**pyrH Uridylate kinase in Enterococcus faecalis [Q831V1]**

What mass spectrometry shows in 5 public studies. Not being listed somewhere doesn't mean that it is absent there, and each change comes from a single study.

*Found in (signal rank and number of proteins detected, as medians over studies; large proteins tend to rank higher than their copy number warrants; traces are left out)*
cultured cells; rank 210 of 1700 (3 studies, 170 to 480)
biofilm (Proteus mirabilis with Enterococcus faecalis); rank 480 of 5000 (1 study)

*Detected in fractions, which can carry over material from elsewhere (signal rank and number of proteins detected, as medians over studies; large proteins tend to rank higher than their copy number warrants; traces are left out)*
cultured cells, soluble fraction; rank 150 of 1500 (1 study)